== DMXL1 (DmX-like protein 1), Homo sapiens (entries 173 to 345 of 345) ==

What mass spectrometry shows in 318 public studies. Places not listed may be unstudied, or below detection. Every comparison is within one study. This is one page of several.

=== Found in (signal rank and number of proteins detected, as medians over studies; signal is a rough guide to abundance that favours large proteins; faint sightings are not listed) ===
- iPSC-derived neural cells — #4900 of 8300 (1 study)
- fibroblasts (Homo sapiens with Murine respirovirus) — #4600 of 7300 (1 study)
- pancreatic islets — #4500 of 6900 (1 study)
- MDA-MB-231 cells — #4600 of 7300 (6 studies, 1200 to 6300)
- NCI-H660 cells — #5200 of 9500 (1 study)
- medulloblastoma — #4900 of 8200 (1 study)
- MEG-01 cells — #4600 of 7400 (1 study)
- SW1990 cells — #4500 of 7000 (1 study)
- WM239A cells — #4600 of 7200 (1 study)
- cervical squamous cell carcinoma cells — #4300 of 6300 (1 study)
- RC-K8 cells — #4800 of 7800 (1 study)
- MCF7 cells — #4600 of 7300 (8 studies, middle half 3600 to 5000)
- RKO cells — #4500 of 7000 (1 study)
- lentoid bodies — #5100 of 8700 (1 study)
- medulloblastoma tumor — #4900 of 8300 (1 study)
- Huh7 cells (Homo sapiens with Severe acute respiratory syndrome coronavirus 2) — #4700 of 7600 (1 study)
- osteosarcoma cells — #4600 of 7100 (1 study)
- giant cell tumor of bone cells — #4600 of 7000 (1 study)
- KM12C cells — #4500 of 6800 (1 study)
- skin organoid epidermis — #4600 of 7100 (1 study)
- Calu-3 cells (Homo sapiens with Severe acute respiratory syndrome coronavirus 2) — #4800 of 7400 (3 studies, 2500 to 5300)
- hepatic stellate cells — #4500 of 6400 (1 study)
- HaCaT cells — #5100 of 8400 (3 studies, 3400 to 5500)
- H460 cells — #4500 of 6500 (1 study)
- exocrine pancreas — #4600 of 6700 (1 study)
- articular chondrocytes — #4800 of 7200 (1 study)
- microglia — #4800 of 7200 (1 study)
- dermal fibroblasts — #4900 of 7500 (2 studies, 4500 to 5300)
- Caco-2 cells (Homo sapiens with Severe acute respiratory syndrome coronavirus 2) — #4900 of 7400 (1 study)
- fibroblasts — #4900 of 7500 (2 studies, 4500 to 5300)
- Ramos cells — #4700 of 6800 (1 study)
- prostate cancer organoids — #4800 of 7100 (1 study)
- CD34+ hematopoietic stem/progenitor cells — #4800 of 7000 (1 study)
- ovarian tumor — #5200 of 8100 (2 studies, 4900 to 5500)
- Calu-3 cells — #5000 of 7400 (1 study)
- HepG2 cells — #5300 of 8200 (5 studies, 5100 to 5900)
- colorectal tumor — #6000 of 10000 (1 study)
- hippocampal graft (Homo sapiens with Mus musculus) — #5300 of 7600 (1 study)
- OPM-2 cells — #5500 of 8100 (1 study)
- HT-1080 cells — #5700 of 8500 (2 studies, 5300 to 6100)
- IMR-90 cells — #5800 of 8500 (1 study)
- blood outgrowth endothelial cells — #5800 of 8300 (1 study)
- brain endothelial cells — #5900 of 8500 (1 study)
- lung endothelial cells — #5900 of 8500 (1 study)
- kidney endothelial cells — #5900 of 8500 (1 study)

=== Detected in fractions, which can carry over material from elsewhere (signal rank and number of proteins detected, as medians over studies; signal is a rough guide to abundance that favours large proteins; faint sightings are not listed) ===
- MCF-12F cells, mitochondria — #240 of 2100 (1 study)
- HEK293 cells, polysome fractions 9-10 — #310 of 2900 (1 study)
- seminal plasma, extracellular vesicles — #380 of 2200 (1 study)
- HEK293 cells, polysome fractions 11-20 — #500 of 2300 (1 study)
- cerebral cortex, synaptoneurosomes — #950 of 5400 (1 study)
- retinal pigment epithelium, mitochondria-enriched fraction — #870 of 4100 (1 study)
- angular gyrus, sarkosyl-insoluble fraction — #1400 of 7500 (1 study)
- spinal cord, synaptoneurosomes — #1500 of 5500 (1 study)

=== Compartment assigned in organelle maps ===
- nucleus — U2OS cells, HEK293 cells, CFBE41o- cells
- cytosol — NCI-H2009 cells, NCI-H727 cells
- cytosol, including cytoskeleton — MCF7 cells, NCI-H322 cells

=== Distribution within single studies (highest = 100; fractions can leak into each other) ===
- HCC1419 cells 100, T47D cells 76, MCF7 cells 63, BT-20 cells 59, down to MDA-MB-157 cells 29
- CCRF-SB cells 100, MN-60 cells 97, COG-LL-332h cells 89, P12-ICHIKAWA cells 82, down to COG-LL-394h cells 24
- CCRF-CEM cells 100, MN-60 cells 94, P30-OHKUBO cells 86, P12-ICHIKAWA cells 81, down to MOLT-13 cells 41
- HEK293T cells 100, RPE1 cells 74, U2OS cells 71, HCT116 cells 57
- K562 cells 100, HEK293 cells 96, LNCaP cells 91, GAMG cells 75, down to RKO cells 4

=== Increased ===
- SARS-CoV-2 infection (24 h) vs mock — human Calu-3 cells — 1.3× (n=3)
- rosiglitazone vs solvent control — adipocytes differentiated in culture from stromal vascular fraction cells of human subcutaneous adipose tissue — 2× (n=7)
- YRDC knockdown vs control knockdown, both in high threonine medium — human GSC456 glioblastoma stem cells — 1.4× (n=4)
- 10 µM DUBTAC A1 (48 h) vs DMSO — human Huh7 cells — 2× (n=3)
- iPSC 201B7 vs parental dermal fibroblasts — human induced pluripotent stem cells 201B7 vs human dermal fibroblasts HDF1388 in culture — 1.6× (n=3)
- apical-out suspension culture vs Matrigel culture, both in differentiation medium for 6 days — human jejunal enteroids derived from adult stem cells — 5.3× (n=4)
- LNCaP prostate cancer cells vs benign RWPE-1 cells, both in MEM — human LNCaP prostate cancer cells vs human RWPE-1 benign prostate epithelial cells — 1.8× (n=3)
- CAF-induced MDSC vs immature dendritic cells — monocyte-derived myeloid cells from healthy human blood donors — 2.1× (n=3)
- day 8 vs day 0 of neuronal induction, 3D culture — human ReNcell neural stem cells differentiated into neurons — 1.6× (n=2)
- day 18 vs day 0 of neuronal induction, 3D culture — human ReNcell neural stem cells differentiated into neurons — 1.4× (n=2)
- reconditioning with whole blood vs decellularized — tissue-engineered human veins — 1.5× (n=15)
- aging vs control — human WI-38 fibroblast cells — 1.6×

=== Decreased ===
- SARS-CoV-2 infection (24 h) vs uninfected — human A549-ACE2 cells — 1.3× (n=2)
- HIV-1 and SARS-CoV-2 co-infection vs mock — primary human brain astrocytes cultured from healthy cortical tissue — 1.3× (n=3)
- EBV infection (2 days) vs uninfected — primary B cells isolated from human peripheral blood and cultured — 1.3× (n=3)
- EBV infection (4 days) vs uninfected — primary B cells isolated from human peripheral blood and cultured — 1.8× (n=3)
- EBV infection (7 days) vs uninfected — primary B cells isolated from human peripheral blood and cultured — 2× (n=3)
- EBV infection (14 days) vs uninfected — primary B cells isolated from human peripheral blood and cultured — 1.9× (n=3)
- EBV infection (28 days) vs uninfected — primary B cells isolated from human peripheral blood and cultured — 1.8× (n=3)
- embryoid bodies vs iPSCs — embryoid bodies differentiated from human hi12 iPSCs vs human hi12 induced pluripotent stem cells — 1.6× (n=3)
- embryoid body differentiation vs undifferentiated stem cells — embryoid bodies differentiated from human H9 embryonic stem cells vs human H9 embryonic stem cells — 1.3× (n=3)
- embryoid body differentiation vs undifferentiated stem cells — embryoid bodies differentiated from human HS980 embryonic stem cells vs human HS980 embryonic stem cells — 1.4× (n=3)
- CB039 (24 h) vs DMSO — human HCT-116 colon cancer cells — 1.8× (n=4)
- CB093 (24 h) vs DMSO — human HCT-116 colon cancer cells — 1.6× (n=4)
- DMAG-17 (3 days) vs untreated — proliferative early-passage human IMR90 lung fibroblasts — 2.3× (n=3)
- day 6 vs day 0 of neuronal differentiation — H9 human embryonic stem cells differentiating into induced neurons by NGN2 induction — 1.6× (n=2)
- day 8 vs day 0 of neuronal differentiation — H9 human embryonic stem cells differentiating into induced neurons by NGN2 induction — 1.6× (n=2)
- day 10 vs day 0 of neuronal differentiation — H9 human embryonic stem cells differentiating into induced neurons by NGN2 induction — 1.6× (n=2)
- day 12 vs day 0 of neuronal differentiation — H9 human embryonic stem cells differentiating into induced neurons by NGN2 induction — 1.6× (n=2)
- day 7 of differentiation vs day 0 iPSCs — human Ff-I01 iPSCs differentiated into hepatocyte-like cells in 2D culture — 1.6× (n=3)
- chronic BRAF-inhibitor resistant vs parental, both DMSO-treated — human K029A melanoma cells — 2.1× (n=3)
- DOT1L inhibitor plus EZH2 inhibitor vs DMSO — human OCI-Ly18 diffuse large B cell lymphoma cells — 1.8× (n=4)
- JNJ-64619178 plus indisulam (96 h) vs DMSO — human PSN1 pancreatic cancer cells — 1.8× (n=8)
- 48 h after enzymatic dissociation vs undissociated monolayer — human induced pluripotent stem cell-derived retinal pigment epithelium monolayers — 1.5× (n=3)
- CTCF degradation by IAA (24 h) vs untreated — human SEM B-cell acute lymphoblastic leukemia cells carrying an auxin-inducible degron on CTCF — 1.3× (n=3)
- CTCF degradation by IAA (48 h) vs untreated — human SEM B-cell acute lymphoblastic leukemia cells carrying an auxin-inducible degron on CTCF — 1.4× (n=3)
- 8 days vs 0 min of differentiation — human pluripotent stem cells differentiating into cerebral organoids — 1.6× (n=4)
- H2O2 (60 min) vs untreated — chromatin fraction of human U2OS cells — quantified only in untreated (n=4)

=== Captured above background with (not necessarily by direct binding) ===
- Sid bait pull-down vs resin without bait, monensin-treated cells — Sid-bait resin pull-downs from human cultured cells — 130× (n=3)
- RAF1 catalytic domain-TurboID vs GFP-TurboID, both in full medium — streptavidin pull-downs of biotinylated proteins from human cells with doxycycline-inducible TurboID fusions — 2.3× (n=3)
- RAF1 catalytic domain-TurboID vs GFP-TurboID, both amino acid starved for 30 min — streptavidin pull-downs of biotinylated proteins from human cells with doxycycline-inducible TurboID fusions — 3× (n=3)
- SH-SZT2 pull-down (starved) vs SH-GFP pull-down — anti-Strep pull-downs from human HEK293 Flp-In T-REx cells inducibly expressing SH-tagged bait — 7.5× (n=6)
- TurboID-TMEM192 vs cytosolic TurboID-NES, both after starvation and replenishment — streptavidin pull-downs of biotinylated proteins from human Flp-In T-REx 293 cells expressing TurboID fusions — 5.6× (n=3)
- EV RNA-tagged pull-down vs control, 3 h co-incubation — RNA-binding protein pull-downs from human Jurkat T cells co-incubated with EVs from RBE cells — quantified only in EV RNA 3 h (n=3)
- EV RNA-tagged pull-down vs control, 5 h co-incubation — RNA-binding protein pull-downs from human Jurkat T cells co-incubated with EVs from RBE cells — quantified only in EV RNA 5 h (n=3)

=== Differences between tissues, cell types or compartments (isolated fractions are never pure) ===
- late vs early endosomes, infected without amphotericin B — Homo sapiens A549 cells — 1.9× higher (n=3)
- fibroblasts vs iPSCs — Homo sapiens — 1.5× lower (n=3)
- foreskin fibroblasts vs H9 embryonic stem cells — Homo sapiens — 1.4× lower (n=3)
- foreskin fibroblasts vs HS980 embryonic stem cells — Homo sapiens — 1.4× lower (n=3)
- HT-29 cells vs iPSCs — Homo sapiens — 1.7× lower (n=3)
- RKO cells vs iPSCs — Homo sapiens — 1.6× lower (n=3)
- visceral vs subcutaneous adipose tissue — Homo sapiens — 2× lower (n=32)

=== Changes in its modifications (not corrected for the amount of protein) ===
- S1379 phosphorylation (Q9Y485): 30 min anti-IgM stimulation vs unstimulated, both with DMSO solvent — human BL-2 Burkitt lymphoma cells — 1.8× higher (n=2)
- S1381 phosphorylation (Q9Y485): 30 min anti-IgM stimulation vs unstimulated, both with DMSO solvent — human BL-2 Burkitt lymphoma cells — 1.5× higher (n=2)
- S1830 phosphorylation (Q9Y485): 10% serum (10 min) vs untreated — human cardiac myocytes (HCM) in culture — 2.6× lower (n=4)
- S1830 phosphorylation (Q9Y485): 10% serum (10 min) vs untreated — human ML-1 cells — 5× lower (n=4)
- S1896 phosphorylation (Q9Y485): CRP-XL (10 µg/ml, 5 min) vs resting — washed blood platelets from healthy adult volunteers — 2.4× higher (n=5)
- S1896 phosphorylation (Q9Y485): 10% serum (10 min) vs untreated — human cardiac myocytes (HCM) in culture — 2.3× higher (n=4)
- S1896 phosphorylation (Q9Y485): VEGFA (15 min) vs untreated — human coronary artery endothelial cells in culture — 3.3× higher (n=4)
- S1896 phosphorylation (Q9Y485): 10% serum (10 min) vs untreated — human HaCaT cells — 3× higher (n=4)
- S1896 phosphorylation (Q9Y485): Salmonella infection (30 min) vs uninfected — human HCT116 cells — 3.5× higher (n=3)
- S1896 phosphorylation (Q9Y485): Salmonella infection (2 h) vs uninfected — human HCT116 cells — 2.6× higher (n=3)
- S1896 phosphorylation (Q9Y485): 10% serum (10 min) vs untreated — human ML-1 cells — 2× higher (n=4)
- S1896 phosphorylation (Q9Y485): SCF (8 min) vs untreated — human skin-derived mast cells cultured from skin — 2.6× higher (n=3)
- S1901 phosphorylation (Q9Y485): 10% serum (10 min) vs untreated — human cardiac myocytes (HCM) in culture — 28× lower (n=4)
- S1901 phosphorylation (Q9Y485): vvDD-IL2 vaccinia virus infection vs mock — human PANC-1 pancreatic carcinoma cells — 1.4× lower (n=4)
- S1905 phosphorylation (Q9Y485): 30 min anti-IgM stimulation vs unstimulated, both with DMSO solvent — human BL-2 Burkitt lymphoma cells — 1.8× higher (n=2)
- S1905 phosphorylation (Q9Y485): MRTX1257 (24 h) vs DMSO — human MIA PaCa-2 pancreatic cancer cells — 1.4× higher (n=4)
- S1908 phosphorylation (Q9Y485): 30 min anti-IgM stimulation vs unstimulated, both with DMSO solvent — human BL-2 Burkitt lymphoma cells — 1.4× higher (n=2)
- S1908 phosphorylation (Q9Y485): MRTX1257 (24 h) vs DMSO — human NCI-H358 lung cancer cells — 1.5× lower (n=4)
- S1908 phosphorylation (Q9Y485): 10% serum (10 min) vs untreated — human HaCaT cells — 1.5× higher (n=4)
- S1908 phosphorylation (Q9Y485): SCF (8 min) vs untreated — human skin-derived mast cells cultured from skin — 4× higher (n=3)
- S1908 phosphorylation (Q9Y485): SCF (30 min) vs untreated — human skin-derived mast cells cultured from skin — 4.7× higher (n=3)
- S1908 phosphorylation (Q9Y485): SCF (8 min) vs untreated — human skin-derived mast cells cultured from foreskin tissue — 4× higher (n=3)
- S1908 phosphorylation (Q9Y485): SCF (30 min) vs untreated — human skin-derived mast cells cultured from foreskin tissue — 4.7× higher (n=3)
- S1970 phosphorylation (Q9Y485): okadaic acid vs untreated — human retinal pigment epithelial cells — 1.5× lower (n=3)
- S1970 phosphorylation (Q9Y485): 2 µM rosiglitazone vs solvent control — differentiated human SGBS adipocytes at day 12 — 6.8× higher (n=4)
- S1970 phosphorylation (Q9Y485): 10 µM ALGERNON (72 h) vs untreated — human U251 glioblastoma cells — 1.6× lower (n=4)
- S208 phosphorylation (Q9Y485): 30 min anti-IgM stimulation vs unstimulated, both with DMSO solvent — human BL-2 Burkitt lymphoma cells — 3.7× higher (n=2)
- S208 phosphorylation (Q9Y485): CRP-XL (10 µg/ml, 5 min) vs resting — washed blood platelets from healthy adult volunteers — 2.1× higher (n=5)
- S2417 phosphorylation (Q9Y485): 10% serum (10 min) vs untreated — human cardiac myocytes (HCM) in culture — 3.5× lower (n=4)
- S324 phosphorylation (Q9Y485): 10% serum (10 min) vs untreated — human HaCaT cells — 1.7× higher (n=4)
- S436 phosphorylation (Q9Y485): CRP-XL (10 µg/ml, 5 min) vs resting — washed blood platelets from healthy adult volunteers — 1.4× lower (n=5)
- S436 phosphorylation (Q9Y485): cisplatin for 24 h vs untreated, V5 control cells — human OVCAR5 ovarian cancer cells — quantified only in V5 cisplatin 24h (n=4)
- S574 phosphorylation (Q9Y485): 10% serum (10 min) vs untreated — human cardiac myocytes (HCM) in culture — 2.1× higher (n=4)
- S574 phosphorylation (Q9Y485): 10% serum (10 min) vs untreated — human HaCaT cells — 2.7× higher (n=4)
- S574 phosphorylation (Q9Y485): Salmonella infection (30 min) vs uninfected — human HCT116 cells — 2.3× higher (n=3)
- S574 phosphorylation (Q9Y485): Salmonella infection (2 h) vs uninfected — human HCT116 cells — 1.9× higher (n=3)
- S574 phosphorylation (Q9Y485): tamoxifen-resistant (TAMR) vs parental, both serum-starved and unstimulated — human MCF7 breast cancer cells — 11× higher (n=3)
- S574 phosphorylation (Q9Y485): 10% serum (10 min) vs untreated — human ML-1 cells — 2.9× higher (n=4)
- S574 phosphorylation (Q9Y485): cisplatin for 24 h vs untreated, V5-CT45 cells — human OVCAR5 ovarian cancer cells — 2× lower (n=4)
- S864 phosphorylation (Q9Y485): 10% serum (10 min) vs untreated — human DLD-1 cells — 2.7× higher (n=4)
- S918 phosphorylation (Q9Y485): 2 µM rosiglitazone vs solvent control — differentiated human SGBS adipocytes at day 12 — 1.5× higher (n=4)
- S918 phosphorylation (Q9Y485): additional 10% serum (10 min) vs untreated — human SU-DHL-4 cells — 2.4× higher (n=4)
- S924 phosphorylation (Q9Y485): 30 min anti-IgM stimulation vs unstimulated, both with DMSO solvent — human BL-2 Burkitt lymphoma cells — 4.4× higher (n=2)
- S924 phosphorylation (Q9Y485): 10% serum (10 min) vs untreated — human BT-474 cells — 1.9× higher (n=4)
- S924 phosphorylation (Q9Y485): 10% serum (10 min) vs untreated — human cardiac myocytes (HCM) in culture — 7.8× higher (n=4)
- S924 phosphorylation (Q9Y485): 10% serum (10 min) vs untreated — human DLD-1 cells — 3.4× higher (n=4)
- S924 phosphorylation (Q9Y485): 10% serum (10 min) vs untreated — human HaCaT cells — 2.2× higher (n=4)
- S924 phosphorylation (Q9Y485): Salmonella infection for 2 h vs 30 min — human HCT116 cells — 1.9× lower (n=3)
- S924 phosphorylation (Q9Y485): 10% serum (10 min) vs untreated — human MIA PaCa-2 cells — 2.2× higher (n=4)
- S924 phosphorylation (Q9Y485): 10% serum (10 min) vs untreated — human ML-1 cells — 2.7× higher (n=4)
- S924 phosphorylation (Q9Y485): vvDD-IL2 vaccinia virus infection vs mock — human PANC-1 pancreatic carcinoma cells — 2.4× higher (n=4)
- S924 phosphorylation (Q9Y485): SCF (8 min) vs untreated — human skin-derived mast cells cultured from skin — quantified only in SCF 8 min (n=3)
- S924 phosphorylation (Q9Y485): 1 day vs 0 min of differentiation — human pluripotent stem cells differentiating into cerebral organoids — 1.5× lower (n=4)
- S924 phosphorylation (Q9Y485): 4 days vs 0 min of differentiation — human pluripotent stem cells differentiating into cerebral organoids — 2.5× lower (n=4)
- S924 phosphorylation (Q9Y485): 8 days vs 0 min of differentiation — human pluripotent stem cells differentiating into cerebral organoids — 2.4× lower (n=4)
- S924 phosphorylation (Q9Y485): LB-100 (4 µM, 12 h) vs untreated — human SW-480 colorectal adenocarcinoma cells — 1.8× higher (n=4)
- S924 phosphorylation (Q9Y485): trametinib (1 µM, 2 h) vs DMSO — human WM239a melanoma cells stably expressing BRAF V600E — 2.8× lower (n=4)
- T1375 phosphorylation (Q9Y485): 10% serum (10 min) vs untreated — human cardiac myocytes (HCM) in culture — 14× higher (n=4)
- T1900 phosphorylation (Q9Y485): Salmonella infection (30 min) vs uninfected — human HCT116 cells — 3.4× lower (n=3)
- T1900 phosphorylation (Q9Y485): Salmonella infection for 2 h vs 30 min — human HCT116 cells — 2.4× higher (n=3)